Homo sapiens ERGIC1 – Endoplasmic reticulum-Golgi intermediate compartment protein 1 (entries 1 to 260 of 1041)

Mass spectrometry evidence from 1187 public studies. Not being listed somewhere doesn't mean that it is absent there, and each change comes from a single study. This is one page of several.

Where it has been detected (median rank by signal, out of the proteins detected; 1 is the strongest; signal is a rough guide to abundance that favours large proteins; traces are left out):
  prostate cancer organoids — no. 95 of 7100 (1 study)
  LM3 cells — no. 260 of 5300 (1 study)
  NCI-H660 cells — no. 350 of 9500 (1 study)
  bile duct — no. 250 of 4600 (1 study)
  cultured adipocytes — no. 310 of 6000 (1 study)
  MDA-MB-415 cells — no. 290 of 4000 (1 study)
  patient-derived tumoroids — no. 380 of 6600 (1 study)
  prostate tumor orthograft (Homo sapiens with Mus musculus) — no. 260 of 3000 (1 study)
  adrenal gland — no. 390 of 6300 (3 studies, 210 to 450)
  VCaP cells — no. 390 of 6300 (2 studies, 380 to 400)
  articular chondrocytes — no. 450 of 7200 (1 study)
  hepatic stellate cells — no. 440 of 6400 (1 study)
  astrocytes (Homo sapiens with Human immunodeficiency virus 1 with Severe acute respiratory syndrome coronavirus 2) — no. 410 of 5600 (1 study)
  iPSC-derived endothelial cells — no. 460 of 6700 (1 study)
  pericytes — no. 470 of 6500 (1 study)
  LNCaP cells — no. 420 of 5000 (8 studies, middle half 290 to 550)
  temporal artery — no. 390 of 4200 (1 study)
  astrocytes (Homo sapiens with Severe acute respiratory syndrome coronavirus 2) — no. 470 of 5600 (1 study)
  BJ fibroblasts — no. 310 of 2500 (1 study)
  placenta barrier model — no. 570 of 7000 (1 study)
  liver spheroids — no. 430 of 3700 (2 studies, 340 to 520)
  pericytes (Homo sapiens with Human immunodeficiency virus 1 with Severe acute respiratory syndrome coronavirus 2) — no. 570 of 6500 (1 study)
  proximal tubular epithelial cells — no. 580 of 6400 (1 study)
  Calu-3 cells — no. 640 of 7400 (2 studies, 400 to 880)
  cholangiocytes — no. 670 of 7500 (1 study)
  pericytes (Homo sapiens with Severe acute respiratory syndrome coronavirus 2) — no. 630 of 6500 (1 study)
  synovial fibroblasts — no. 610 of 6000 (1 study)
  endometrial stromal cells — no. 290 of 1300 (1 study)
  occipital artery — no. 540 of 4200 (1 study)
  bone marrow mesenchymal stromal cells — no. 580 of 4800 (2 studies, 480 to 690)
  ovarian tumor — no. 720 of 7300 (3 studies, 720 to 1200)
  PEO1 cells — no. 670 of 6300 (1 study)
  Huh7 cells (Homo sapiens with MERS coronavirus) — no. 700 of 6900 (1 study)
  primary hepatocytes — no. 600 of 4900 (3 studies, 520 to 670)
  RCC4 cells — no. 700 of 6300 (1 study)
  hTERT-BJ-5ta fibroblasts — no. 420 of 2300 (1 study)
  meibomian gland carcinoma cells — no. 550 of 3800 (1 study)
  granulosa cells — no. 580 of 4000 (4 studies, 440 to 750)
  kidney tubular epithelial cells — no. 890 of 9200 (1 study)
  iPSC-derived dopaminergic neurons — no. 880 of 8800 (1 study)
  jejunal enterocytes — no. 740 of 6200 (1 study)
  iPSC-derived cardioids — no. 640 of 4600 (1 study)
  kidney endothelial cells — no. 870 of 8500 (1 study)
  amniotic fluid cells — no. 500 of 2700 (1 study)
  HFF-1 cells (Homo sapiens with Human betaherpesvirus 5) — no. 680 of 5100 (1 study)
  cardiac fibroblasts — no. 540 of 3200 (2 studies, 260 to 810)
  HMy2.C1R cells — no. 840 of 7700 (1 study)
  WI-38 cells — no. 500 of 2500 (1 study)
  lung endothelial cells — no. 940 of 8500 (1 study)
  KGN cells — no. 660 of 4100 (3 studies, 650 to 700)
  QH cells — no. 610 of 3500 (1 study)
  RERF-LC-KJ cells — no. 590 of 3300 (1 study)
  intrahepatic cholangiocarcinoma cell lines — no. 540 of 2700 (1 study)
  LX-2 cells — no. 900 of 7300 (2 studies, 680 to 1100)
  3D bone model — no. 610 of 3300 (1 study)
  skin tumor — no. 860 of 6500 (1 study)
  meningioma — no. 500 of 2100 (1 study)
  blood outgrowth endothelial cells — no. 980 of 8300 (1 study)
  Calu-3 cells (Homo sapiens with Severe acute respiratory syndrome coronavirus 2) — no. 930 of 7400 (4 studies, 520 to 1200)
  hepatocytes — no. 650 of 3500 (7 studies, 400 to 730)
  amnion — no. 500 of 2100 (1 study)
  cardiac endothelial cells — no. 1000 of 8400 (1 study)
  bone marrow stromal cells — no. 580 of 2800 (2 studies, 370 to 790)
  liver endothelial cells — no. 1000 of 8400 (1 study)
  CuFi-5 cells — no. 670 of 3700 (1 study)
  skin fibroblasts — no. 720 of 4100 (9 studies, middle half 520 to 1900)
  MFM223 and MDA-MB-231 cells — no. 950 of 6900 (1 study)
  liver — no. 780 of 4700 (21 studies, middle half 550 to 1000)
  dermal fibroblasts — no. 830 of 5300 (10 studies, middle half 630 to 1500)
  Huh7 cells — no. 960 of 7000 (12 studies, middle half 780 to 1100)
  Huh7 cells (Homo sapiens with Severe acute respiratory syndrome coronavirus 2) — no. 1000 of 7600 (1 study)
  iPSC-derived astrocytes — no. 960 of 6800 (4 studies, 190 to 1700)
  brown adipocytes — no. 640 of 3100 (1 study)
  valve interstitial cells — no. 1000 of 7600 (1 study)
  intestinal organoid monolayers (Homo sapiens with microbial community) — no. 930 of 6300 (1 study)
  prostate — no. 590 of 2500 (4 studies, 270 to 910)
  ARPE-19 cells — no. 960 of 6600 (2 studies, 700 to 1200)
  iPSC-derived midbrain dopaminergic neurons — no. 980 of 6800 (2 studies, 910 to 1000)
  AML cells — no. 920 of 6000 (3 studies, 630 to 3400)
  ovarian carcinoma — no. 790 of 4400 (1 study)
  medulloblastoma tumor — no. 1100 of 8300 (1 study)
  endothelial colony forming cells — no. 1100 of 8300 (1 study)
  lentoid bodies — no. 1100 of 8700 (1 study)
  MCF7 and T47D cells — no. 1000 of 7400 (1 study)
  transplanted colon organoids — no. 830 of 4700 (1 study)
  LS180 cells — no. 1300 of 11000 (1 study)
  jejunal mucosa — no. 980 of 6400 (1 study)
  metastatic tumor — no. 560 of 2100 (1 study)
  BT40 cells — no. 840 of 4600 (1 study)
  mobilized peripheral blood CD34+ cells — no. 1100 of 8300 (1 study)
  TT cells — no. 1100 of 8100 (1 study)
  coronary artery smooth muscle cells — no. 740 of 3600 (2 studies, 740 to 750)
  liver sinusoidal endothelial cells — no. 1000 of 6800 (1 study)
  hepatocyte spheroids — no. 710 of 3200 (3 studies, 340 to 790)
  BT-474 cells — no. 960 of 5800 (4 studies, 310 to 2300)
  OV231 cells — no. 1100 of 7200 (1 study)
  jejunal enteroids — no. 1000 of 6700 (1 study)
  RPMI-8226 cells — no. 1000 of 6200 (2 studies, 690 to 1300)
  KM12C cells — no. 1100 of 6800 (1 study)
  RS4;11 cells — no. 980 of 5800 (1 study)
  peripheral blood leukocytes — no. 820 of 4100 (1 study)
  A549 cells (Homo sapiens with Influenza B virus) — no. 940 of 5300 (1 study)
  22Rv1 cells — no. 930 of 5100 (8 studies, middle half 670 to 1100)
  IMR-90 cells — no. 1100 of 7500 (1 study)
  A549 cells (Homo sapiens with Influenza A virus) — no. 1100 of 7100 (4 studies, 860 to 1300)
  cultured cancer cells — no. 1200 of 8300 (1 study)
  NALM-6 cells — no. 1200 of 8100 (1 study)
  colon goblet cells — no. 1100 of 6800 (1 study)
  brain endothelial cells — no. 1200 of 8500 (1 study)
  cancer-associated fibroblasts — no. 1100 of 6700 (2 studies, 690 to 1500)
  HFF-1 cells — no. 910 of 4700 (4 studies, 880 to 1300)
  osteoblasts — no. 1100 of 7100 (1 study)
  glioblastoma cells — no. 1100 of 6400 (5 studies, 280 to 3200)
  aortic smooth muscle cells — no. 980 of 5300 (1 study)
  exocrine pancreas — no. 1000 of 5800 (2 studies, 510 to 1600)
  craniopharyngioma — no. 820 of 3600 (1 study)
  A549 cells — no. 1100 of 6200 (30 studies, middle half 860 to 1400)
  HFE145 cells — no. 670 of 2400 (1 study)
  MO3.13 cells — no. 670 of 2400 (2 studies, 430 to 920)
  differentiated neurons — no. 780 of 3200 (1 study)
  cardiac microtissue — no. 790 of 3300 (1 study)
  thoracic aorta — no. 1100 of 6800 (1 study)
  KG-1 cells — no. 1100 of 6000 (1 study)
  tumor pericytes — no. 1000 of 5600 (1 study)
  prostate cancer cells — no. 1200 of 7100 (3 studies, 180 to 2400)
  HCC1937 cells — no. 890 of 4100 (1 study)
  blood — no. 810 of 3400 (1 study)
  Huh7 cells (Homo sapiens with Poliovirus) — no. 590 of 1800 (1 study)
  HepaRG cells — no. 660 of 2200 (3 studies, 650 to 720)
  sperm — no. 940 of 4500 (6 studies, 600 to 1700)
  Huh7 cells (Homo sapiens with Dengue virus) — no. 600 of 1800 (1 study)
  fibroblasts — no. 1100 of 5700 (6 studies, 400 to 3300)
  EGI-1 cells — no. 1100 of 5800 (1 study)
  A549-ACE2 cells (Homo sapiens with Severe acute respiratory syndrome-related coronavirus) — no. 1100 of 5700 (1 study)
  HT-29 cells — no. 1200 of 7500 (5 studies, 1000 to 3700)
  meninges — no. 800 of 3100 (1 study)
  ovary — no. 860 of 3600 (2 studies, 680 to 1000)
  differentiated neural progenitor cells — no. 1100 of 5900 (1 study)
  pancreatic cancer cells — no. 1100 of 6300 (3 studies, 820 to 2800)
  lung adenocarcinoma cells — no. 1200 of 7100 (2 studies, 1100 to 1300)
  gastric cancer cell lines — no. 1200 of 7500 (1 study)
  MCF-7 cells — no. 1100 of 5900 (23 studies, middle half 880 to 1400)
  thyroid gland — no. 910 of 4000 (3 studies, 540 to 1200)
  Huh7 cells (Homo sapiens with Zika virus) — no. 620 of 1800 (1 study)
  AMO-1 cells — no. 1100 of 5300 (1 study)
  A549 cells (Homo sapiens with Human adenovirus C serotype 5) — no. 1100 of 5600 (1 study)
  T24 cells — no. 1100 of 5700 (3 studies, 730 to 1900)
  bone marrow-derived mesenchymal stromal cells — no. 380 of 650 (1 study)
  muscle-tendon tissue — no. 800 of 3000 (1 study)
  myotubes — no. 740 of 2500 (3 studies, 620 to 930)
  MEG-01 cells — no. 1300 of 7300 (2 studies, 710 to 1800)
  metastatic pancreatic ductal adenocarcinoma tumor — no. 1200 of 7000 (1 study)
  astrocytes — no. 940 of 4000 (3 studies, 520 to 1600)
  intracellular in epithelial cells (Pseudomonas aeruginosa with Homo sapiens) — no. 970 of 4200 (1 study)
  SW1463 cells — no. 1400 of 8600 (1 study)
  cytotrophoblast progenitor cells — no. 810 of 2900 (1 study)
  U-87 MG cells — no. 1100 of 5200 (4 studies, 580 to 1300)
  Caco-2 cells — no. 1000 of 4900 (6 studies, 520 to 2600)
  iris — no. 790 of 2800 (1 study)
  adipocytes — no. 920 of 3700 (2 studies, 880 to 950)
  Huh7 cells (Homo sapiens with SARS coronavirus) — no. 1200 of 6500 (1 study)
  mesangial cells — no. 1200 of 6800 (1 study)
  leukemic stem/progenitor cells — no. 1300 of 7800 (1 study)
  breast tumor — no. 910 of 3700 (8 studies, middle half 600 to 1300)
  olfactory neuroepithelial cells — no. 820 of 2900 (1 study)
  skin organoid epidermis — no. 1300 of 7100 (1 study)
  GAMG cells — no. 1300 of 7000 (2 studies, 1100 to 1400)
  LGG275 astrocytoma cells — no. 1100 of 5300 (1 study)
  iPSC-derived myoblasts — no. 1200 of 5700 (1 study)
  enteroids — no. 1200 of 6300 (1 study)
  pancreatic tumor epithelium — no. 860 of 3200 (1 study)
  HFF-1 cells (Homo sapiens with Monkeypox virus) — no. 840 of 3000 (1 study)
  pancreatic islets — no. 1100 of 4700 (3 studies, 690 to 1700)
  HBEC3-KT cells — no. 1000 of 4600 (1 study)
  internal thoracic artery endothelial cells — no. 840 of 3000 (1 study)
  myoblasts (Homo sapiens with Zika virus) — no. 880 of 3300 (1 study)
  H4 neuroglioma cells — no. 910 of 3500 (1 study)
  DKFZ-BT40 cells — no. 1200 of 5600 (1 study)
  peripheral blood leukemia cells — no. 1200 of 5600 (3 studies, 1000 to 1400)
  NUGC-4 cells — no. 750 of 2300 (1 study)
  myoblasts — no. 810 of 2700 (2 studies, 640 to 980)
  PC-3 cells — no. 1200 of 5800 (10 studies, middle half 960 to 1400)
  pluripotent stem cell-derived neurons — no. 1000 of 4100 (1 study)
  glioma stem cells — no. 1300 of 7000 (3 studies, 1200 to 2100)
  foreskin fibroblasts — no. 870 of 3000 (3 studies, 660 to 2300)
  OECM-1 cells — no. 1300 of 6700 (1 study)
  microglia — no. 1400 of 7200 (1 study)
  pancreatic tumor — no. 1100 of 5100 (4 studies, 740 to 1900)
  brain organoids (Homo sapiens with Oropouche virus) — no. 1200 of 5200 (1 study)
  KM12SM cells — no. 1300 of 6700 (1 study)
  C3A cells — no. 940 of 3400 (1 study)
  MKN45 cells — no. 800 of 2400 (1 study)
  telencephalic organoids — no. 1200 of 5900 (1 study)
  umbilical vein endothelial cells — no. 1200 of 5600 (4 studies, 660 to 2300)
  DKFZ-BT66 cells — no. 1200 of 5700 (1 study)
  Merkel cell carcinoma xenograft tumor (Homo sapiens with Mus musculus) — no. 1700 of 11000 (1 study)
  acute myeloid leukemia cells — no. 1100 of 4300 (1 study)
  myospheres — no. 810 of 2500 (1 study)
  teratoma — no. 950 of 3400 (1 study)
  aortic valve — no. 1000 of 3800 (1 study)
  pluripotent stem cells — no. 1200 of 5600 (1 study)
  dermal lymphatic endothelial cells — no. 1100 of 4600 (1 study)
  iPSC-derived neurons — no. 1400 of 6900 (5 studies, 1200 to 4200)
  diffuse intrinsic pontine glioma cells — no. 840 of 2600 (1 study)
  colon organoids — no. 1200 of 5400 (2 studies, 1100 to 1400)
  bone marrow plasma cells — no. 1200 of 4900 (2 studies, 300 to 2000)
  breast — no. 1300 of 5900 (3 studies, 1000 to 2100)
  MM.1S cells — no. 1200 of 5400 (7 studies, 390 to 3700)
  MCF10A cells — no. 1100 of 4500 (10 studies, middle half 860 to 1300)
  NCI-H292 cells — no. 760 of 2000 (1 study)
  mature monocyte-derived dendritic cells — no. 1000 of 3800 (1 study)
  iPSC-derived podocytes — no. 980 of 3400 (1 study)
  exocrine pancreas parenchyma — no. 840 of 2500 (1 study)
  bladder cancer cell lines — no. 1200 of 4900 (1 study)
  subcutaneous adipose tissue — no. 1100 of 3900 (3 studies, 580 to 2100)
  endometrial organoids — no. 550 of 1100 (1 study)
  1321N1 cells — no. 1800 of 11000 (1 study)
  carotid atherosclerotic plaque — no. 940 of 3000 (2 studies, 830 to 1000)
  KMS-34 cells — no. 1200 of 4700 (1 study)
  KM12 cells — no. 1300 of 5500 (2 studies, 1200 to 1400)
  endothelial cells — no. 890 of 2700 (2 studies, 310 to 1500)
  Panc-1 cells — no. 1300 of 5900 (7 studies, 570 to 1900)
  BE(2)-C cells — no. 1500 of 7400 (1 study)
  medulloblastoma — no. 1500 of 7700 (2 studies, 1100 to 2000)
  intestinal epithelial cell monolayers — no. 1300 of 5500 (1 study)
  SaOS-2 cells — no. 1300 of 5400 (2 studies, 850 to 1700)
  ReN-derived astrocytes — no. 840 of 2300 (1 study)
  HUVEC — no. 1300 of 6000 (7 studies, 440 to 2700)
  Panc 10.05 cells — no. 1300 of 5500 (1 study)
  RD cells — no. 1500 of 7700 (2 studies, 1400 to 1700)
  colorectal adenoma — no. 1300 of 5200 (2 studies, 1100 to 1500)
  KG-1a cells — no. 1400 of 6000 (1 study)
  CD34+ bone marrow cells — no. 1100 of 4100 (1 study)
  cortical organoids — no. 1200 of 4900 (4 studies, 740 to 1700)
  OVCAR-3 cells — no. 1600 of 8700 (2 studies, 600 to 2700)
  ABC-1 cells — no. 1000 of 3300 (1 study)
  SNU-387 cells — no. 1400 of 6300 (2 studies, 980 to 1800)
  cerebral organoids — no. 1300 of 5400 (7 studies, 600 to 2800)
  mature monocyte-derived dendritic cells (Homo sapiens with human herpesvirus 2) — no. 1100 of 3800 (1 study)
  H460 cells — no. 970 of 3000 (1 study)
  mature monocyte-derived dendritic cells (Homo sapiens with human herpesvirus 1) — no. 1100 of 3800 (1 study)
  peripheral blood AML blasts — no. 1300 of 5500 (1 study)
  dentate gyrus — no. 1200 of 4900 (1 study)
  pancreatic duct-like organoids — no. 1300 of 5200 (2 studies, 780 to 1800)
  iPSC-derived cardiac cells — no. 1500 of 6800 (1 study)
  limbal epithelial stem cells — no. 1200 of 4100 (1 study)
  HepAD38 cells — no. 1200 of 4400 (1 study)
  A549-ACE2 cells (Homo sapiens with Severe acute respiratory syndrome coronavirus 2) — no. 1400 of 5700 (3 studies, 1000 to 2000)
  HLE-B3 cells — no. 1200 of 4600 (1 study)
  H441 cells — no. 1600 of 7600 (3 studies, 1400 to 1700)
  SK-MEL-28 cells — no. 1500 of 7000 (2 studies, 1200 to 1900)
  HSMM-C3 cells — no. 1200 of 4100 (1 study)
  colon — no. 1200 of 4300 (8 studies, middle half 1100 to 1300)
  esophagus — no. 1400 of 5800 (3 studies, 950 to 1900)
  Tig120 fibroblasts — no. 1100 of 3500 (1 study)
  iPSC-derived neuronal cells — no. 1600 of 7600 (1 study)
  neural stem cells — no. 1700 of 8400 (2 studies)
  pancreas — no. 1100 of 3600 (6 studies, 700 to 1200)
  cortical plate — no. 940 of 2600 (1 study)
  synovial membrane — no. 1500 of 7000 (1 study)